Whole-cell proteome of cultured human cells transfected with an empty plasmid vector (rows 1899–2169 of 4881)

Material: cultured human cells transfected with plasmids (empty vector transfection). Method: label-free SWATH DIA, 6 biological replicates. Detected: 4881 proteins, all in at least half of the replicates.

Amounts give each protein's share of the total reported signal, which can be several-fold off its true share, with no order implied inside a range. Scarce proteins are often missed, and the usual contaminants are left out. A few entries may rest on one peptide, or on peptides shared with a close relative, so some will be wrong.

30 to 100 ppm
AARSD1
ABCB10
AK3
AKR7A2
ALCAM
ALG5
ANAPC7
AP3M1
APPL1
ARPC1B
ASS1
ATOX1
ATP2B1
ATP2B4
ATP6V1H
AURKB
BABAM2
BCAT1
BLMH
BRD4
BROX
C11orf98
CA8
CALD1
CAST
CBX1
CCDC134
CCS
CD2BP2
CDC25B
CDK6
CGGBP1
CHD3
CHMP4B
CHRAC1
CHTOP
CLASP2
CLIC4
COA6
COTL1
COX17
COX7A2
COX7C
CRK
CTBP2
CTNNA2
CTSC
CUL2
CUL5
CYRIB
DBI
DCUN1D5
DERL1
DHPS
DHRS7
DHX38
DNAJC2
DR1
DRAP1
DUSP3
EHD2
EIF2B2
EMC6
EPB41L3
ERGIC1
EXD2
EXOSC4
EXOSC8
FAM136A
FBXO22
FDXR
FKBP5
GALM
GALNT2
GAMT
GATAD2A
GATAD2B
GBA1
GCLM
GFM2
GGH
GHITM
GINS4
GLDC
GLG1
GLRX
GLUL
GMFB
GNA11
GSK3B
GSTM2
GTF3C2
GTF3C3
GYS1
H3C15
HCCS
HEBP2
HGS
HNRNPLL
HPF1
HYPK
IKBIP
INTS11
INTS3
KDM3B
KRI1
LAMP1
LCLAT1
LIG1
LIMA1
LUC7L
LYN
M6PR
MACROD1
MAGED2
MAK16
MAP1S
MAPK1
MAPK14
MAPK3
MGST3
MINPP1
MMTAG2
MOB1A
MOB1B
MPHOSPH10
MRPL19
MRPL21
MRPL28
MRPL45
MRPL47
MRPL48
MRPL55
MRPS14
MRPS21
MTCH1
MTOR
MYCBP2
MYLK
NDRG1
NDUFAB1
NDUFAF3
NDUFAF4
NDUFB8
NDUFS5
NEK9
NIPSNAP2
NIT2
NLN
NOP10
NPLOC4
NXN
PAAF1
PACS1
PAIP1
PAK2
PBK
PDK1
PFKP
PFN2
PICALM
PIP4K2B
PLOD3
POGLUT3
POLA1
POLD3
POLE3
POLR2C
POLR2G
POLR2L
POLR3F
POLRMT
PPP1CB
PPP1R8
PPP2R2A
PPP3CA
PPP4R3A
PPP6C
PPT1
PREB
PRIM1
PRORP
PSMB7
PSMD9
PSMG3
PTRH2
PURA
PUS7
PYCR3
QDPR
QRSL1
QTRT1
RAB11B
RAB1A
RAB5A
RABGGTA
RAC3
RAD23A
RALA
RANBP3
RBBP5
REEP5
RNASEH2A
RNASET2
RPAP3
RRP15
RSF1
RTF1
S100A11
SCRN1
SDAD1
SDCBP
SDF2L1
SEC23B
SEC24A
SEC61B
SEPTIN1
SF3B4
SLC12A2
SLC25A12
SLC5A6
SMARCB1
SMARCC2
SMN1
SMNDC1
SNX3
STRBP
STRN
STT3B
STX7
SUPT4H1
TBC1D15
TBL2
TECR
TFCP2
THADA
TM9SF4
TMED2
TMEM263
TOE1
TOLLIP
TPM1
TPM4
TRIM27
TRMT1L
TRMT2A
TRNT1
TRRAP
TSG101
UBA5
UBE4A
UBQLN4
UBXN1
URB1
USP15
USP24
UTP6
UTRN
VIRMA
VKORC1L1
VPS29
VPS45
WASHC5
WDR33
WDR44
XAB2
XRCC1
YLPM1
YME1L1
ZC3HC1
ZPR1